ura3 – Dihydroorotate dehydrogenase (quinone), mitochondrial, Schizosaccharomyces pombe

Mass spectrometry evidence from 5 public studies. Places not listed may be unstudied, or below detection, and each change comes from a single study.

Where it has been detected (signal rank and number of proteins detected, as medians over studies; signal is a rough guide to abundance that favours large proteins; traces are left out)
• cultured cells — rank 500 of 1800 (4 studies, 430 to 830)

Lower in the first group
• Schizosaccharomyces pombe whole-cell lysates | phosphate-free medium for 4 h vs before starvation | 1.6x
• Schizosaccharomyces pombe whole-cell lysates | phosphate-free medium for 8 h vs before starvation | 2.1x
• Schizosaccharomyces pombe whole-cell lysates | phosphate-free medium for 12 h vs before starvation | 2.1x
• Schizosaccharomyces pombe whole-cell lysates | phosphate-free medium for 24 h vs before starvation | 2x